# Homo sapiens IGHV2-5, Immunoglobulin heavy variable 2-5

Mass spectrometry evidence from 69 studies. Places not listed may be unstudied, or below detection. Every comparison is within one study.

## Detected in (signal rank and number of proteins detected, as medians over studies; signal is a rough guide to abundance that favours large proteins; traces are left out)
• surgical drain fluid; rank 190 of 1700 (1 study)
• follicular fluid; rank 230 of 980 (1 study)
• aqueous humor; rank 360 of 1500 (2 studies, 350 to 380)
• blood serum; rank 190 of 400 (13 studies, middle half 150 to 240)
• blood plasma; rank 220 of 420 (22 studies, middle half 170 to 250)
• exhaled breath condensate; rank 190 of 270 (1 study)
• drain fluid; rank 470 of 1500 (1 study)
• synovial fluid; rank 280 of 490 (1 study)
• wound fluid; rank 420 of 750 (1 study)
• bronchoalveolar lavage fluid; rank 630 of 1400 (2 studies, 630 to 640)
• tear fluid; rank 860 of 2400 (5 studies, 260 to 1200)
• cerebrospinal fluid; rank 630 of 1200 (7 studies, 220 to 990)
• saliva; rank 630 of 900 (1 study)
• thrombus; rank 1300 of 2300 (1 study)
• urine; rank 1200 of 2000 (1 study)
• ovarian tumor; rank 2800 of 8900 (1 study)
• melanoma; rank 2700 of 7300 (1 study)
• skull; rank 1900 of 3300 (1 study)
• thoracic aorta; rank 2700 of 6800 (1 study)
• right atrium; rank 2900 of 5200 (1 study)
• colorectal tumor; rank 4600 of 10000 (1 study)
• metastatic pancreatic ductal adenocarcinoma tumor; rank 4800 of 7000 (1 study)

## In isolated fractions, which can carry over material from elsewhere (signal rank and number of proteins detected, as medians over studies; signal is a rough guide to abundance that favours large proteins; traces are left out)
• ascites, soluble fraction; rank 100 of 380 (1 study)
• blood plasma, extracellular vesicles; rank 220 of 840 (2 studies, 190 to 250)
• ascites, extracellular vesicles; rank 420 of 1500 (1 study)

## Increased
• future preeclampsia vs uncomplicated pregnancy, in serum from women in the first trimester of pregnancy: 2.3× (n=30)
• periprosthetic joint infection vs non-infectious arthroplasty failure, in sonicate fluid from arthroplasty components removed at revision surgery from people: 1.7× (n=24)
• reconditioning with whole blood vs decellularized, in tissue-engineered human veins: 4.1× (n=15)

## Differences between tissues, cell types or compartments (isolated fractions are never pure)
• EV-rich SEC fraction vs bulk protein SEC fraction, in Homo sapiens ascites: 10× lower (n=12)
• extracellular vesicles vs neat plasma, in Homo sapiens blood plasma: quantified only in plasma EVs (n=2, technical repeats)